Protein composition of Matrigel, a mouse tumour basement membrane extract [1-232 of 465]

Matrigel is a basement-membrane protein extract from the Engelbreth-Holm-Swarm mouse sarcoma and the standard matrix for organoid culture. It was digested and analysed by mass spectrometry against a mouse protein database, as a reference for tissue-derived ECM hydrogels.

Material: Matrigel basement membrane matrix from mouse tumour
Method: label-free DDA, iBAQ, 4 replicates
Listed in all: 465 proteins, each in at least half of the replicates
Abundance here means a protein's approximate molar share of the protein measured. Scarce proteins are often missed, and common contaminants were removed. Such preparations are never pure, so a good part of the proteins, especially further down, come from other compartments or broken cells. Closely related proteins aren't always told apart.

Nidogen-1 (Nid1): 23%, usual location: secreted and extracellular space; Laminin subunit beta-1 (Lamb1): 21%, usual location: secreted and extracellular space; Laminin subunit alpha-1 (Lama1): 20%, usual location: secreted and extracellular space; Laminin subunit gamma-1 (Lamc1): 19%, usual location: secreted and extracellular space; Vimentin (Vim): 1.7%, usual location: cytoplasm and cytoskeleton; Serpin H1 (Serpinh1): 1.1%, usual location: endoplasmic reticulum; Small ribosomal subunit protein uS3 (Rps3): 1%, usual location: cytoplasm and nucleus; Basement membrane-specific heparan sulfate proteoglycan core protein (Hspg2): 1%, usual location: secreted and extracellular space; Histone H3.3 (H3-3a/H3c2/H3c1/…): 0.59%, usual location: nucleus and chromosome; Actin, cytoplasmic 2 (Actg1): 0.56%, usual location: cytoplasm and cytoskeleton; SPARC (Sparc): 0.47%, usual location: secreted and extracellular space; Galectin-3 (Lgals3): 0.41%, usual location: cytoplasm and nucleus; Laminin subunit beta-2 (Lamb2): 0.39%, usual location: secreted and extracellular space; Histone H4 (H4c1): 0.38%, usual location: nucleus and chromosome; Endoplasmic reticulum chaperone BiP (Hspa5): 0.35%, usual location: endoplasmic reticulum and melanosome; Glyceraldehyde-3-phosphate dehydrogenase (Gapdh): 0.35%, usual location: cytoplasm and cytosol; Histone H2A type 2-C (H2ac20/Hist2h2aa1): 0.34%, usual location: nucleus and chromosome; Peroxidasin homolog (Pxdn): 0.31%, usual location: secreted and extracellular space; Tubulointerstitial nephritis antigen-like (Tinagl1): 0.24%, usual location: secreted; Galectin-1 (Lgals1): 0.22%, usual location: secreted and extracellular space; Lamin-B1 (Lmnb1): 0.21%, usual location: nucleus.
Heat shock cognate 71 kDa protein (Hspa8): 0.21%, usual location: cytoplasm and melanosome; Histone H2B type 1-P (Hist1h2bp/H2bc12/H2bc4/…): 0.17%, usual location: nucleus and chromosome; Ubiquitin-ribosomal protein eS31 fusion protein (Rps27a/Uba52/Ubb/…): 0.16%, usual location: cytoplasm and nucleus; Small ribosomal subunit protein uS2 (Rpsa): 0.16%, usual location: cell membrane and cytoplasm; Collagen alpha-1(IV) chain (Col4a1): 0.16%, usual location: secreted and extracellular space; Large ribosomal subunit protein eL8 (Rpl7a): 0.16%, usual location: cytoplasm; Fibulin-1 (Fbln1): 0.14%, usual location: secreted and extracellular space; Collagen alpha-2(IV) chain (Col4a2): 0.13%, usual location: secreted and extracellular space; Clusterin (Clu): 0.13%, usual location: secreted and nucleus; Large ribosomal subunit protein uL1 (Rpl10a): 0.12%, usual location: cytoplasm; Fibronectin (Fn1): 0.12%, usual location: secreted and extracellular space; Peptidyl-prolyl cis-trans isomerase A (Ppia): 0.11%, usual location: cytoplasm and secreted; Tubulin beta-5 chain (Tubb5): 0.1%, usual location: cytoplasm and cytoskeleton; Protein disulfide-isomerase (P4hb): 0.1%, usual location: endoplasmic reticulum and melanosome; Heterogeneous nuclear ribonucleoprotein F (Hnrnpf): 0.1%, usual location: nucleus and nucleoplasm; Splicing factor, proline- and glutamine-rich (Sfpq): 0.098%, usual location: nucleus and cytoplasm; Large ribosomal subunit protein eL27 (Rpl27): 0.097%, usual location: cytoplasm and cytosol; Actin, alpha skeletal muscle (Acta1/Actc1): 0.095%, usual location: cytoplasm and cytoskeleton; Small ribosomal subunit protein uS19 (Rps15): 0.093%, usual location: cytoplasm; 60 kDa heat shock protein, mitochondrial (Hspd1): 0.09%, usual location: mitochondrion; Nidogen-2 (Nid2): 0.089%, usual location: secreted and extracellular space.
Large ribosomal subunit protein eL6 (Rpl6): 0.087%, usual location: cytoplasm and cytosol; Complement factor H (Cfh): 0.08%, usual location: secreted; Large ribosomal subunit protein eL13 (Rpl13): 0.079%, usual location: cytoplasm; Tubulin alpha-1B chain (Tuba1b/Tuba1a/Tuba1c/…): 0.077%, usual location: cytoplasm and cytoskeleton; ATP synthase F(1) complex catalytic subunit beta, mitochondrial (Atp5f1b): 0.075%, usual location: mitochondrion; Thioredoxin domain-containing protein 12 (Txndc12): 0.074%, usual location: endoplasmic reticulum; Large ribosomal subunit protein uL2 (Rpl8): 0.07%, usual location: cytoplasm; Elongation factor 1-alpha 1 (Eef1a1/Eef1a2): 0.066%, usual location: cytoplasm and nucleus; ATP synthase F(1) complex subunit alpha, mitochondrial (Atp5f1a): 0.065%, usual location: mitochondrion and cell membrane; Prelamin-A/C (Lmna): 0.065%, usual location: nucleus and nucleoplasm; Small ribosomal subunit protein uS9 (Rps16): 0.062%, usual location: cytoplasm and nucleus; Elongation factor 1-delta (Eef1d): 0.062%, usual location: nucleus; Small ribosomal subunit protein eS4 (Rps4x): 0.059%, usual location: cytoplasm and nucleus; Polyadenylate-binding protein 1 (Pabpc1): 0.057%, usual location: cytoplasm and stress granule; Large ribosomal subunit protein eL18 (Rpl18): 0.056%, usual location: cytoplasm and cytosol; Laminin subunit alpha-5 (Lama5): 0.056%, usual location: secreted and extracellular space; ATP synthase peripheral stalk subunit OSCP, mitochondrial (Atp5po): 0.055%, usual location: mitochondrion; Protein disulfide-isomerase A6 (Pdia6): 0.053%, usual location: endoplasmic reticulum and cell membrane; DnaJ homolog subfamily C member 10 (Dnajc10): 0.052%, usual location: endoplasmic reticulum; Ig gamma-2A chain C region secreted form (P01864): 0.052%, usual location: secreted; Small ribosomal subunit protein uS11 (Rps14): 0.051%, usual location: cytoplasm and nucleus.
Paraspeckle component 1 (Pspc1): 0.049%, usual location: nucleus and nucleolus; Myosin regulatory light chain 12B (Myl12b): 0.049%; Endoplasmic reticulum resident protein 29 (Erp29): 0.049%, usual location: endoplasmic reticulum and melanosome; Small ribosomal subunit protein uS15 (Rps13): 0.048%, usual location: cytoplasm and nucleus; Heat shock protein HSP 90-beta (Hsp90ab1): 0.048%, usual location: cytoplasm and melanosome; Small ribosomal subunit protein eS26 (Rps26): 0.048%, usual location: cytoplasm and cytosol; Stress-70 protein, mitochondrial (Hspa9): 0.048%, usual location: mitochondrion and nucleus; Peptidyl-prolyl cis-trans isomerase FKBP10 (Fkbp10): 0.044%, usual location: endoplasmic reticulum; Protein PRRC1 (Prrc1): 0.042%, usual location: Golgi and cytoplasm; Myosin-9 (Myh9): 0.041%, usual location: cytoplasm and cytoskeleton; Large ribosomal subunit protein uL14 (Rpl23): 0.041%, usual location: cytoplasm; Small ribosomal subunit protein uS5 (Rps2): 0.04%, usual location: cytoplasm and nucleus; Small ribosomal subunit protein uS17 (Rps11): 0.04%, usual location: cytoplasm and nucleus; Myosin light polypeptide 6 (Myl6): 0.04%; Large ribosomal subunit protein uL15 (Rpl27a): 0.039%, usual location: cytoplasm; Large ribosomal subunit protein uL4 (Rpl4): 0.038%, usual location: cytoplasm; Calreticulin (Calr): 0.038%, usual location: endoplasmic reticulum and cytoplasm; Small ribosomal subunit protein eS28 (Rps28): 0.036%, usual location: cytoplasm and cytosol; Thioredoxin-dependent peroxide reductase, mitochondrial (Prdx3): 0.036%, usual location: mitochondrion and cytoplasm; Peptidyl-prolyl cis-trans isomerase FKBP9 (Fkbp9): 0.036%, usual location: endoplasmic reticulum; Small ribosomal subunit protein uS13 (Rps18): 0.035%, usual location: cytoplasm.
Small ribosomal subunit protein uS10 (Rps20): 0.035%, usual location: cytoplasm; Collagen alpha-1(XVIII) chain (Col18a1): 0.034%, usual location: secreted and extracellular space; Heterogeneous nuclear ribonucleoprotein M (Hnrnpm): 0.033%, usual location: nucleus; ATP synthase F(1) complex subunit delta, mitochondrial (Atp5f1d): 0.033%, detected in 3 of 4, usual location: mitochondrion; Large ribosomal subunit protein eL24 (Rpl24): 0.032%, usual location: cytoplasm; von Willebrand factor A domain-containing protein 1 (Vwa1): 0.032%, usual location: secreted and extracellular space; Large ribosomal subunit protein eL34 (Rpl34): 0.032%, usual location: cytoplasm and cytosol; Small ribosomal subunit protein uS4 (Rps9): 0.031%, usual location: cytoplasm and nucleus; Complement C3 (C3): 0.03%, usual location: secreted and cell surface; Pyruvate kinase PKM (Pkm): 0.029%, usual location: cytoplasm and nucleus; Ubiquilin-2 (Ubqln2): 0.029%, usual location: cytoplasm and nucleus; 14-3-3 protein epsilon (Ywhae): 0.028%, usual location: nucleus and cytoplasm; RNA-binding protein EWS (Ewsr1): 0.027%, usual location: nucleus and cytoplasm; RNA-binding protein FUS (Fus): 0.027%, usual location: nucleus; Heterogeneous nuclear ribonucleoprotein K (Hnrnpk): 0.026%, usual location: cytoplasm and nucleus; Nucleoprotein TPR (Tpr): 0.026%, usual location: nucleus and nuclear pore complex; Peroxiredoxin-1 (Prdx1): 0.026%, usual location: cytoplasm; Histone H2A.V (H2az2/H2az1): 0.025%, usual location: nucleus and chromosome; Desmin (Des): 0.025%, usual location: cytoplasm and myofibril; Leucine-rich repeat-containing protein 59 (Lrrc59): 0.025%, usual location: microsome membrane and endoplasmic reticulum; Polypyrimidine tract-binding protein 1 (Ptbp1): 0.024%, usual location: nucleus.
Coagulation factor XIII A chain (F13a1): 0.023%, usual location: cytoplasm and secreted; Poly(rC)-binding protein 1 (Pcbp1): 0.023%, usual location: nucleus and cytoplasm; 10 kDa heat shock protein, mitochondrial (Hspe1): 0.023%, usual location: mitochondrion; Small ribosomal subunit protein eS6 (Rps6): 0.023%, usual location: cytoplasm and nucleus; 3-ketoacyl-CoA thiolase, mitochondrial (Acaa2): 0.023%, usual location: mitochondrion; Aminoacyl tRNA synthase complex-interacting multifunctional protein 1 (Aimp1): 0.023%, usual location: nucleus and cytoplasm; Heterogeneous nuclear ribonucleoproteins A2/B1 (Hnrnpa2b1): 0.023%, usual location: nucleus and nucleoplasm; Small nuclear ribonucleoprotein Sm D3 (Snrpd3): 0.022%, usual location: cytoplasm and cytosol; Large ribosomal subunit protein eL14 (Rpl14): 0.022%, usual location: cytoplasm; DnaJ homolog subfamily B member 11 (Dnajb11): 0.021%, usual location: endoplasmic reticulum; Small ribosomal subunit protein eS17 (Rps17): 0.021%, usual location: cytoplasm and nucleus; Matrin-3 (Matr3): 0.021%, usual location: nucleus; ELAV-like protein 1 (Elavl1): 0.02%, usual location: cytoplasm and nucleus; Transitional endoplasmic reticulum ATPase (Vcp): 0.02%, usual location: cytoplasm and cytosol; Murinoglobulin-1 (Mug1): 0.02%, usual location: secreted; Protein transport protein Sec23A (Sec23a): 0.02%, usual location: cytoplasmic vesicle and copii-coated vesicle membrane; Mitogen-activated protein kinase 1 (Mapk1): 0.02%, usual location: cytoplasm and cytoskeleton; Lysyl oxidase homolog 2 (Loxl2): 0.019%, usual location: secreted and extracellular space; Small nuclear ribonucleoprotein Sm D1 (Snrpd1): 0.019%, usual location: cytoplasm and cytosol; Collagen alpha-1(XV) chain (Col15a1): 0.019%, usual location: secreted and extracellular space; Large ribosomal subunit protein uL16 (Rpl10/Rpl10l): 0.019%, usual location: cytoplasm.
ATP-dependent RNA helicase A (Dhx9): 0.018%, usual location: nucleus and nucleoplasm; Thioredoxin domain-containing protein 5 (Txndc5): 0.018%, usual location: endoplasmic reticulum; Large ribosomal subunit protein P1 (Rplp1): 0.018%, detected in 3 of 4; Nucleoside diphosphate kinase B (Nme2/Nme1): 0.018%, usual location: cytoplasm and cell projection; RNA binding motif protein, X-linked-like-1 (Rbmxl1/Rbmx): 0.017%, usual location: nucleus; Glucosidase 2 subunit beta (Prkcsh): 0.016%, usual location: endoplasmic reticulum; Procollagen-lysine,2-oxoglutarate 5-dioxygenase 2 (Plod2): 0.016%, usual location: rough endoplasmic reticulum membrane; Nucleophosmin (Npm1): 0.015%, usual location: nucleus and nucleolus; Pterin-4-alpha-carbinolamine dehydratase (Pcbd1): 0.015%, usual location: cytoplasm and nucleus; Small ribosomal subunit protein eS8 (Rps8): 0.014%, usual location: cytoplasm and membrane; Golgi reassembly-stacking protein 2 (Gorasp2): 0.014%, usual location: Golgi and endoplasmic reticulum; Endoplasmic reticulum resident protein 44 (Erp44): 0.014%, usual location: endoplasmic reticulum; BMP-binding endothelial regulator protein (Bmper): 0.014%, usual location: secreted; Vinculin (Vcl): 0.014%, usual location: cell membrane and cell junction; Nuclear pore complex protein Nup54 (Nup54): 0.014%, usual location: nucleus and nuclear pore complex; Alpha-actinin-1 (Actn1): 0.014%, usual location: cytoplasm and cytoskeleton; Malate dehydrogenase, mitochondrial (Mdh2): 0.014%, usual location: mitochondrion; Elongation factor 1-gamma (Eef1g): 0.013%; Calmodulin-3 (Calm3/Calm2/Calm1/…): 0.013%, usual location: cytoplasm and cytoskeleton; Cytochrome c oxidase subunit 6B1 (Cox6b1): 0.013%, detected in 3 of 4, usual location: mitochondrion; L-lactate dehydrogenase A chain (Ldha): 0.013%, usual location: cytoplasm.
Non-POU domain-containing octamer-binding protein (Nono): 0.013%, usual location: nucleus and nucleolus; Histone H1.2 (H1-2/H1-3/H1-4): 0.012%, usual location: nucleus and chromosome; Procollagen-lysine,2-oxoglutarate 5-dioxygenase 1 (Plod1): 0.012%, usual location: rough endoplasmic reticulum membrane; Cytochrome b-c1 complex subunit Rieske, mitochondrial (Uqcrfs1): 0.012%, usual location: mitochondrion; Aspartate--tRNA ligase, cytoplasmic (Dars1): 0.012%, usual location: cytoplasm; Large ribosomal subunit protein uL5 (Rpl11): 0.012%, usual location: nucleus and nucleolus; Small nuclear ribonucleoprotein Sm D2 (Snrpd2): 0.011%, usual location: cytoplasm and cytosol; Heterogeneous nuclear ribonucleoprotein A3 (Hnrnpa3): 0.011%, usual location: nucleus; CD9 antigen (Cd9): 0.011%, usual location: cell membrane and membrane; Serine protease inhibitor A3N (Serpina3n): 0.011%, usual location: secreted; Tubulin beta-4B chain (Tubb4b/Tubb4a): 0.011%, usual location: cytoplasm and cytoskeleton; Fructose-bisphosphate aldolase A (Aldoa): 0.011%, usual location: cytoplasm and myofibril; Nuclear pore glycoprotein p62 (Nup62): 0.011%, usual location: nucleus and nuclear pore complex; Ceruloplasmin (Cp): 0.011%, usual location: secreted; Elongation factor 2 (Eef2): 0.011%, usual location: cytoplasm and nucleus; RuvB-like 2 (Ruvbl2): 0.01%, usual location: nucleus and nucleoplasm; Histidine-rich glycoprotein (Hrg): 0.01%, usual location: secreted; Large ribosomal subunit protein uL30 (Rpl7): 0.01%, usual location: cytoplasm; Protein SEC13 homolog (Sec13): 0.01%, usual location: cytoplasmic vesicle and copii-coated vesicle membrane; Endoplasmin (Hsp90b1): 0.01%, usual location: endoplasmic reticulum and sarcoplasmic reticulum lumen; Peroxiredoxin-4 (Prdx4): 0.01%, usual location: cytoplasm and endoplasmic reticulum.
Splicing factor U2AF 65 kDa subunit (U2af2): 0.01%, usual location: nucleus; Nucleoporin NUP35 (Nup35): 0.0098%, usual location: nucleus and nuclear pore complex; Protein disulfide-isomerase A3 (Pdia3): 0.0098%, usual location: endoplasmic reticulum and melanosome; RuvB-like 1 (Ruvbl1): 0.0097%, usual location: nucleus and nucleoplasm; Peptidyl-prolyl cis-trans isomerase FKBP4 (Fkbp4): 0.0096%, usual location: cytoplasm and cytosol; Small ribosomal subunit protein eS25 (Rps25): 0.0096%, usual location: cytoplasm; Thioredoxin (Txn): 0.0095%, usual location: nucleus and cytoplasm; Ig gamma-3 chain C region (P03987): 0.0091%, usual location: cell membrane and secreted; KH domain-containing, RNA-binding, signal transduction-associated protein 1 (Khdrbs1): 0.0091%, detected in 3 of 4, usual location: nucleus and cytoplasm; Spectrin alpha chain, non-erythrocytic 1 (Sptan1): 0.009%, usual location: cytoplasm and cytoskeleton; Epidermal growth factor receptor substrate 15-like 1 (Eps15l1): 0.0089%, usual location: cell membrane and nucleus; ADP-ribosylation factor 2 (Arf2/Arf1/Arf3/…): 0.0088%, usual location: Golgi; Apolipoprotein E (Apoe): 0.0088%, usual location: secreted and extracellular space; Large ribosomal subunit protein uL29 (Rpl35): 0.0085%, detected in 2 of 4, usual location: cytoplasm; Cleavage and polyadenylation specificity factor subunit 5 (Nudt21): 0.0081%, usual location: nucleus and cytoplasm; Large ribosomal subunit protein eL15 (Rpl15): 0.0079%, detected in 3 of 4, usual location: cytoplasm; Peroxiredoxin-2 (Prdx2): 0.0078%, detected in 3 of 4, usual location: cytoplasm; Large ribosomal subunit protein uL11 (Rpl12): 0.0078%, usual location: cytoplasm; Laminin subunit alpha-4 (Lama4): 0.0078%, usual location: secreted and extracellular space; AP-1 complex subunit beta-1 (Ap1b1): 0.0077%, usual location: cytoplasmic vesicle and clathrin-coated vesicle membrane; Far upstream element-binding protein 1 (Fubp1): 0.0077%, usual location: nucleus.
Agrin (Agrn): 0.0076%, usual location: synapse and cell membrane; KH domain-containing RNA-binding protein QKI (Qki): 0.0076%, usual location: cytoplasm and nucleus; Small ribosomal subunit protein RACK1 (Rack1): 0.0076%, usual location: cell membrane and cytoplasm; Nucleoporin p58/p45 (Nup58): 0.0076%, usual location: nucleus and nuclear pore complex; Large ribosomal subunit protein eL28 (Rpl28): 0.0075%, usual location: cytoplasm; Golgi resident protein GCP60 (Acbd3): 0.0075%, usual location: Golgi and mitochondrion; Small ribosomal subunit protein eS1 (Rps3a): 0.0074%, usual location: cytoplasm and nucleus; Heterogeneous nuclear ribonucleoprotein H (Hnrnph1): 0.0074%, usual location: nucleus and nucleoplasm; Bifunctional glutamate/proline--tRNA ligase (Eprs1): 0.0074%, usual location: cytoplasm and cytosol; Tumor protein D54 (Tpd52l2): 0.0073%; Small nuclear ribonucleoprotein-associated protein B (Snrpb/Snrpn): 0.0073%, usual location: cytoplasm and cytosol; Glutathione peroxidase 3 (Gpx3): 0.0073%, usual location: secreted; Cytoplasmic dynein 1 light intermediate chain 1 (Dync1li1): 0.0072%, usual location: cytoplasm and chromosome; Small ribosomal subunit protein uS12 (Rps23): 0.0072%, usual location: cytoplasm and cytosol; Isoleucine--tRNA ligase, cytoplasmic (Iars1): 0.0072%, usual location: cytoplasm and cytosol; Alpha-enolase (Eno1): 0.0072%, usual location: cytoplasm and cell membrane; Small ribosomal subunit protein uS7 (Rps5): 0.0071%, detected in 3 of 4, usual location: cytoplasm and nucleus; Large ribosomal subunit protein eL19 (Rpl19): 0.0071%, usual location: cytoplasm; Far upstream element-binding protein 2 (Khsrp): 0.007%, usual location: nucleus and cytoplasm; Serine/arginine-rich splicing factor 7 (Srsf7): 0.007%, usual location: nucleus and cytoplasm; Ubiquilin-1 (Ubqln1): 0.0069%, usual location: nucleus and cytoplasm.
Large ribosomal subunit protein uL3 (Rpl3): 0.0069%, usual location: nucleus and nucleolus; 116 kDa U5 small nuclear ribonucleoprotein component (Eftud2): 0.0067%, usual location: nucleus; Amyloid beta precursor like protein 2 (Aplp2): 0.0066%, usual location: cell membrane and nucleus; Methionine--tRNA ligase, cytoplasmic (Mars1): 0.0066%, usual location: cytoplasm and cytosol; 14-3-3 protein theta (Ywhaq): 0.0065%, usual location: cytoplasm; Cartilage-associated protein (Crtap): 0.0064%, usual location: secreted and extracellular space; Prolyl 3-hydroxylase 1 (P3h1): 0.0063%, usual location: endoplasmic reticulum and secreted; Cytochrome b-c1 complex subunit 2, mitochondrial (Uqcrc2): 0.0061%, usual location: mitochondrion; Aminoacyl tRNA synthase complex-interacting multifunctional protein 2 (Aimp2): 0.006%, usual location: cytoplasm and cytosol; Kinectin (Ktn1): 0.0056%, usual location: endoplasmic reticulum; Heterogeneous nuclear ribonucleoprotein A/B (Hnrnpab): 0.0056%, usual location: nucleus and cytoplasm; ADP-ribosylation factor GTPase-activating protein 1 (Arfgap1): 0.0056%, usual location: cytoplasm and Golgi; Poly(rC)-binding protein 2 (Pcbp2/Pcbp3): 0.0056%, detected in 3 of 4, usual location: nucleus and cytoplasm; Small ribosomal subunit protein eS12 (Rps12): 0.0056%, usual location: nucleus and nucleolus; Ribosomal oxygenase 1 (Riox1): 0.0055%, usual location: nucleus and nucleolus; Filamin-B (Flnb): 0.0054%, usual location: cytoplasm and cell cortex; Ataxin-2-like protein (Atxn2l): 0.0054%, usual location: membrane and cytoplasm; Lysyl oxidase homolog 3 (Loxl3): 0.0054%, usual location: secreted and extracellular space; Muscleblind-like protein 2 (Mbnl2/Mbnl1): 0.0053%, usual location: nucleus and cytoplasm; Phosphoglycerate kinase 1 (Pgk1): 0.0052%, usual location: cytoplasm and cytosol; Mitochondrial fission 1 protein (Fis1): 0.0051%, usual location: mitochondrion and peroxisome.
14-3-3 protein zeta/delta (Ywhaz): 0.0051%, detected in 3 of 4, usual location: cytoplasm and melanosome.

Nidogen-1 and the three chains of laminin-111 (alpha-1, beta-1 and gamma-1) dominate. Perlecan, SPARC, peroxidasin and collagen IV, which together with these make up the core of a basement membrane, are present at lower levels. Ribosomal proteins, histones and ER chaperones such as BiP and serpin H1 reflect cellular material carried over from the tumour.